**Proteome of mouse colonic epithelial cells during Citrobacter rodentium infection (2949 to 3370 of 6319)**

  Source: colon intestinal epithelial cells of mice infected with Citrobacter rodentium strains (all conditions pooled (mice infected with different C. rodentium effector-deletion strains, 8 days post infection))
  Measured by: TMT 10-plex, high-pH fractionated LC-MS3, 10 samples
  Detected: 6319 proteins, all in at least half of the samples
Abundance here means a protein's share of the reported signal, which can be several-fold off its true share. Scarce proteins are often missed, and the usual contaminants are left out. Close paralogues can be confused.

Symbol	Organism	Share (ppm)
Dnttip1	Mus musculus	72
Ankle2	Mus musculus	72
Lims1	Mus musculus	72
Uqcc1	Mus musculus	72
Ppp3r1	Mus musculus	72
Rcn1	Mus musculus	72
Gstm5	Mus musculus	72
Lamtor3	Mus musculus	72
Nudt12	Mus musculus	72
Xpnpep3	Mus musculus	72
Wdr26	Mus musculus	72
Gcc1	Mus musculus	72
Pex26	Mus musculus	72
Brd3	Mus musculus	72
Apeh	Mus musculus	72
H3-3a	Mus musculus	72
Pi4k2b	Mus musculus	72
Ralgapa2	Mus musculus	72
Med10	Mus musculus	72
Vps36	Mus musculus	72
Prpf38a	Mus musculus	72
Map2k3	Mus musculus	72
Exosc6	Mus musculus	72
Nxpe2	Mus musculus	72
Cnst	Mus musculus	71
Tmem33	Mus musculus	71
Rcl1	Mus musculus	71
Alg11	Mus musculus	71
Yipf1	Mus musculus	71
Ddx51	Mus musculus	71
Nemf	Mus musculus	71
Eefsec	Mus musculus	71
Ears2	Mus musculus	71
Gcnt1	Mus musculus	71
Akap7	Mus musculus	71
Mettl17	Mus musculus	71
Sdc1	Mus musculus	71
Nelfe	Mus musculus	71
Ctdspl2	Mus musculus	71
Ppih	Mus musculus	71
Tmed1	Mus musculus	71
Glo1	Mus musculus	71
B3glct	Mus musculus	71
Pzp	Mus musculus	71
Tpm2	Mus musculus	71
Ggt6	Mus musculus	71
Myo10	Mus musculus	71
Pyy	Mus musculus	71
Ifi35	Mus musculus	71
Ercc3	Mus musculus	71
Trim26	Mus musculus	71
Pkn1	Mus musculus	70
Clu	Mus musculus	70
Cars2	Mus musculus	70
Ndrg3	Mus musculus	70
Dipk2a	Mus musculus	70
Uqcc2	Mus musculus	70
Elmod2	Mus musculus	70
Ctbp2	Mus musculus	70
Ythdc1	Mus musculus	70
Nup37	Mus musculus	70
Gps1	Mus musculus	70
Fam114a1	Mus musculus	70
Sytl4	Mus musculus	70
Bri3bp	Mus musculus	70
Actr1a	Mus musculus	70
Ctbp1	Mus musculus	70
Plp2	Mus musculus	70
Clasp1	Mus musculus	70
Rbm7	Mus musculus	69
Rrp9	Mus musculus	69
S100a9	Mus musculus	69
Aaas	Mus musculus	69
Tmem126a	Mus musculus	69
Rb1	Mus musculus	69
Gpr108	Mus musculus	69
Exosc3	Mus musculus	69
Jarid2	Mus musculus	69
Psma2	Mus musculus	69
Rabgef1	Mus musculus	69
Nme2	Mus musculus	69
Znf512	Mus musculus	69
aceE	Citrobacter rodentium	69
Nedd4	Mus musculus	69
Ccdc88c	Mus musculus	69
Marchf5	Mus musculus	69
Rexo4	Mus musculus	69
Anp32e	Mus musculus	69
Cd74	Mus musculus	69
Gse1	Mus musculus	69
fbaA	Citrobacter rodentium	69
Eif1	Mus musculus	68
Gtf2f2	Mus musculus	68
Trabd	Mus musculus	68
Ccdc6	Mus musculus	68
Ccdc127	Mus musculus	68
Flad1	Mus musculus	68
Ildr1	Mus musculus	68
Ntpcr	Mus musculus	68
Lamc2	Mus musculus	68
Slc5a1	Mus musculus	68
Ttc38	Mus musculus	68
Klc2	Mus musculus	68
P10404	Mus musculus	68
Cpsf3	Mus musculus	68
Cops8	Mus musculus	68
Lmbrd1	Mus musculus	68
cysK	Citrobacter rodentium	68
Mrps11	Mus musculus	68
Mtnd4	Mus musculus	68
Slc1a4	Mus musculus	68
Bnip1	Mus musculus	68
Prkaa1	Mus musculus	68
Ptdss1	Mus musculus	68
Kdsr	Mus musculus	68
Ppm1b	Mus musculus	67
Tbca	Mus musculus	67
Slc44a3	Mus musculus	67
Klc1	Mus musculus	67
Mrps24	Mus musculus	67
Dcakd	Mus musculus	67
Arhgdia	Mus musculus	67
Ppm1a	Mus musculus	67
Mphosph8	Mus musculus	67
Tmc4	Mus musculus	67
rpoB	Citrobacter rodentium	67
Tsn	Mus musculus	67
Ptk2	Mus musculus	67
Stx3	Mus musculus	67
Pawr	Mus musculus	67
Ttc7a	Mus musculus	67
Cachd1	Mus musculus	67
Slc30a5	Mus musculus	67
Galns	Mus musculus	67
Ranbp1	Mus musculus	67
Psmb4	Mus musculus	67
Apex1	Mus musculus	67
Nup43	Mus musculus	67
Fkbp3	Mus musculus	67
Uhrf2	Mus musculus	67
Mep1b	Mus musculus	67
Hs2st1	Mus musculus	66
Gnptab	Mus musculus	66
hns	Citrobacter rodentium	66
Plpp2	Mus musculus	66
Casc3	Mus musculus	66
Fxn	Mus musculus	66
Nptn	Mus musculus	66
Macrod1	Mus musculus	66
Mrpl52	Mus musculus	66
Sugp1	Mus musculus	66
Hnrnph1	Mus musculus	66
Cog7	Mus musculus	66
Vps72	Mus musculus	66
Cyp2d10	Mus musculus	66
Vti1a	Mus musculus	66
Med14	Mus musculus	66
Faf1	Mus musculus	66
Fa2h	Mus musculus	66
Cops4	Mus musculus	66
Snx3	Mus musculus	66
Med23	Mus musculus	66
Ahsa1	Mus musculus	66
Asl	Mus musculus	66
Slc30a1	Mus musculus	66
Efr3a	Mus musculus	66
Erc1	Mus musculus	66
Dnajb1	Mus musculus	66
Dgat1	Mus musculus	66
Htatip2	Mus musculus	66
Tmco1	Mus musculus	65
Tbc1d2	Mus musculus	65
Rexo2	Mus musculus	65
Cep170b	Mus musculus	65
Smap2	Mus musculus	65
Zcchc9	Mus musculus	65
Coa6	Mus musculus	65
Cog1	Mus musculus	65
Cyp39a1	Mus musculus	65
Ptpmt1	Mus musculus	65
Dnajb14	Mus musculus	65
Snapin	Mus musculus	65
Ube2v1	Mus musculus	65
Nubpl	Mus musculus	65
Hgfac	Mus musculus	65
cspE	Citrobacter rodentium	65
Pcyt2	Mus musculus	65
Men1	Mus musculus	65
Mtch1	Mus musculus	65
Rrp7a	Mus musculus	65
Ppp5c	Mus musculus	65
Q9D937	Mus musculus	65
Rbm15b	Mus musculus	65
Dhx32	Mus musculus	65
Eif3m	Mus musculus	65
Ddx31	Mus musculus	65
Prc1	Mus musculus	64
Styk1	Mus musculus	64
Retreg1	Mus musculus	64
Ngly1	Mus musculus	64
Slc39a11	Mus musculus	64
Baiap2	Mus musculus	64
Pgls	Mus musculus	64
Mrpl48	Mus musculus	64
Nsd2	Mus musculus	64
Selenos	Mus musculus	64
Mdc1	Mus musculus	64
Pkn2	Mus musculus	64
Manba	Mus musculus	64
Myadm	Mus musculus	64
Ythdf3	Mus musculus	64
Arid2	Mus musculus	64
Arid4a	Mus musculus	64
rplD	Citrobacter rodentium	64
Kdm5c	Mus musculus	64
Atp6v1d	Mus musculus	64
Dcp1a	Mus musculus	64
ilvC	Citrobacter rodentium	64
Gbp2	Mus musculus	64
Ipo4	Mus musculus	64
Tmx4	Mus musculus	63
Appl1	Mus musculus	63
Fau	Mus musculus	63
Kng1	Mus musculus	63
htrA	Citrobacter rodentium	63
Nol4l	Mus musculus	63
Chchd7	Mus musculus	63
Smarcb1	Mus musculus	63
Cox10	Mus musculus	63
Cnot9	Mus musculus	63
htpG	Citrobacter rodentium	63
Slc35a2	Mus musculus	63
Tapt1	Mus musculus	63
Ubxn1	Mus musculus	63
Dhdds	Mus musculus	63
Xrcc1	Mus musculus	63
Gosr2	Mus musculus	63
Zbtb7b	Mus musculus	63
Ube2j1	Mus musculus	63
Hddc2	Mus musculus	63
Arpin	Mus musculus	63
Ccdc12	Mus musculus	63
Ppp2r5c	Mus musculus	63
Ufc1	Mus musculus	63
Ncaph	Mus musculus	63
Nop53	Mus musculus	62
Tmub1	Mus musculus	62
Dmd	Mus musculus	62
Vps18	Mus musculus	62
Cds1	Mus musculus	62
Ggcx	Mus musculus	62
Rps19bp1	Mus musculus	62
Dop1b	Mus musculus	62
Comtd1	Mus musculus	62
Dhfr	Mus musculus	62
rplX	Citrobacter rodentium	62
glyA	Citrobacter rodentium	62
Gfer	Mus musculus	62
Scyl1	Mus musculus	62
Bysl	Mus musculus	62
Fbln5	Mus musculus	62
Slc39a4	Mus musculus	62
Imp4	Mus musculus	62
Usp33	Mus musculus	62
Mat2b	Mus musculus	62
Bola1	Mus musculus	62
Ptprj	Mus musculus	62
Qsox1	Mus musculus	62
Tmem205	Mus musculus	62
Polr2j	Mus musculus	62
B2m	Mus musculus	62
Mocs1	Mus musculus	61
Rhob	Mus musculus	61
Mrtfb	Mus musculus	61
Serpina1a	Mus musculus	61
Eif4a2	Mus musculus	61
Chmp2a	Mus musculus	61
Nucks1	Mus musculus	61
Bltp1	Mus musculus	61
Txndc11	Mus musculus	61
Ica1	Mus musculus	61
rpoC	Citrobacter rodentium	61
Psmd8	Mus musculus	61
Sec11c	Mus musculus	61
Lsm6	Mus musculus	61
Ube2d3	Mus musculus	61
Prkdc	Mus musculus	61
Gapvd1	Mus musculus	61
Agpat3	Mus musculus	61
Ddr1	Mus musculus	61
Rhof	Mus musculus	61
Tbl1xr1	Mus musculus	61
Rnf31	Mus musculus	61
rpsT	Citrobacter rodentium	61
Nme3	Mus musculus	61
Naip2	Mus musculus	61
Mtif3	Mus musculus	61
Umps	Mus musculus	61
Dynll2	Mus musculus	61
Ogn	Mus musculus	61
Vbp1	Mus musculus	61
Odr4	Mus musculus	61
Tvp23b	Mus musculus	61
livJ	Citrobacter rodentium	61
Trappc9	Mus musculus	61
Isg20l2	Mus musculus	61
Nop9	Mus musculus	61
Zdhhc20	Mus musculus	61
Synpo	Mus musculus	60
Znf787	Mus musculus	60
rplE	Citrobacter rodentium	60
Arhgap12	Mus musculus	60
Cenpc	Mus musculus	60
Pcnp	Mus musculus	60
Adss2	Mus musculus	60
Tamm41	Mus musculus	60
Ccdc167	Mus musculus	60
Ints9	Mus musculus	60
Rap1a	Mus musculus	60
Fam241b	Mus musculus	60
rplM	Citrobacter rodentium	60
Epb41l1	Mus musculus	60
Slc5a9	Mus musculus	60
Dimt1	Mus musculus	60
Adam9	Mus musculus	60
Gtpbp8	Mus musculus	60
Jakmip1	Mus musculus	60
Kif11	Mus musculus	60
Ldhd	Mus musculus	60
Pip4p2	Mus musculus	60
Limk2	Mus musculus	60
Strn4	Mus musculus	60
Ccdc93	Mus musculus	60
Zfx	Mus musculus	60
Maz	Mus musculus	59
Smim12	Mus musculus	59
Sh3bgrl	Mus musculus	59
rplJ	Citrobacter rodentium	59
Vma22	Mus musculus	59
Pigo	Mus musculus	59
Sigmar1	Mus musculus	59
Ifngr1	Mus musculus	59
pgk	Citrobacter rodentium	59
Nfkb2	Mus musculus	59
Rbm3	Mus musculus	59
Gabpa	Mus musculus	59
Ehbp1l1	Mus musculus	59
Srek1ip1	Mus musculus	59
Upp1	Mus musculus	59
Epb41l5	Mus musculus	59
Slc17a5	Mus musculus	59
Alas1	Mus musculus	59
Ubap2	Mus musculus	59
Sfxn2	Mus musculus	59
Rcc1l	Mus musculus	59
Kif20b	Mus musculus	59
Angel2	Mus musculus	59
Pdss2	Mus musculus	59
G6pc3	Mus musculus	59
Plekhg3	Mus musculus	59
Sh3glb2	Mus musculus	59
Mtco1	Mus musculus	59
Cog5	Mus musculus	59
Pwp1	Mus musculus	59
Fth1	Mus musculus	59
Zyx	Mus musculus	59
Irf6	Mus musculus	59
Rnf114	Mus musculus	59
Abhd17b	Mus musculus	59
Exoc6b	Mus musculus	59
Inpp5j	Mus musculus	59
Daglb	Mus musculus	59
Tmem97	Mus musculus	59
Cers5	Mus musculus	59
Knop1	Mus musculus	59
Tmprss2	Mus musculus	58
Fdx1	Mus musculus	58
Tmem11	Mus musculus	58
Gsk3b	Mus musculus	58
Opa3	Mus musculus	58
Tmem236	Mus musculus	58
Psmd9	Mus musculus	58
Sorbs1	Mus musculus	58
Ep400	Mus musculus	58
Mrs2	Mus musculus	58
Ugt1a1	Mus musculus	58
Rflnb	Mus musculus	58
Sdc2	Mus musculus	58
Rab4b	Mus musculus	58
Ap1s1	Mus musculus	58
Smtn	Mus musculus	58
Nhlrc3	Mus musculus	58
Csrp2	Mus musculus	58
Polrmt	Mus musculus	58
gnd	Citrobacter rodentium	58
Dab2ip	Mus musculus	58
Apaf1	Mus musculus	58
Mff	Mus musculus	58
Cc2d1b	Mus musculus	58
Mtm1	Mus musculus	58
Mcl1	Mus musculus	58
Echdc1	Mus musculus	58
Cdc16	Mus musculus	58
Ctdsp1	Mus musculus	58
Pbdc1	Mus musculus	58
Dhx36	Mus musculus	58
Med16	Mus musculus	58
Med1	Mus musculus	57
gpmA	Citrobacter rodentium	57
Cd14	Mus musculus	57
Plet1	Mus musculus	57
Fam32a	Mus musculus	57
Amacr	Mus musculus	57
Pard3	Mus musculus	57
Crip1	Mus musculus	57
Sh3d21	Mus musculus	57
Rab15	Mus musculus	57
Pik3r4	Mus musculus	57
Mrps17	Mus musculus	57
Trappc5	Mus musculus	57
Psmb6	Mus musculus	57
Ccdc186	Mus musculus	57